## Glycine reductase complex component C subunit alpha (Protein PC alpha) (grdD) in Clostridioides difficile

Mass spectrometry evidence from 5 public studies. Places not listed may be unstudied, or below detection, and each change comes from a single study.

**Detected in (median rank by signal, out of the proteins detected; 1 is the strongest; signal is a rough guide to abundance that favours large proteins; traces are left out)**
cultured cells | #390 of 1600 (3 studies, 290 to 730)
cultured cells (Clostridioides difficile with Agathobacter rectalis) | #740 of 1700 (1 study)
spores | #730 of 1100 (1 study)

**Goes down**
co-culture with Bifidobacterium longum (separated by transwell membrane, 10 h) vs monoculture, in Clostridioides difficile ATCC 9689 cells grown in RCM medium in a transwell bottom chamber: 3.4x (n=4)
co-culture with Agathobacter rectalis vs mono-culture, in Clostridioides difficile 630 grown anaerobically in mGAM medium: 2.5x (n=4)